Title: Homo sapiens cDNA FLJ77770, highly similar to Homo sapiens nucleobindin 1 (NUCB1), mRNA (A8K7Q1)

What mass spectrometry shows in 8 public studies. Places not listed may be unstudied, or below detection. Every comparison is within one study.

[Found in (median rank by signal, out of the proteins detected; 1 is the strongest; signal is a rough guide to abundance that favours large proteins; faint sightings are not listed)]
- coronary artery smooth muscle cells: no. 420 of 3600 (2 studies, 410 to 440)
- craniopharyngioma: no. 650 of 5300 (1 study)
- T2 cells: no. 1200 of 4700 (1 study)
- blood platelets: no. 1200 of 4100 (1 study)
- AML cells: no. 4000 of 5700 (1 study)

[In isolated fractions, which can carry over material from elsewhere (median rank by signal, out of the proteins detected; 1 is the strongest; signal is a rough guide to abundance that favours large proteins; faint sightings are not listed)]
- RPE-1 cells, culture medium: no. 29 of 410 (1 study)

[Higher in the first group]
- surface proteins of human monocyte-derived macrophages differentiated in culture from CD14+ blood monocytes | interferon gamma (M1 polarisation) vs M-CSF-only control | 1.7-fold (n=2)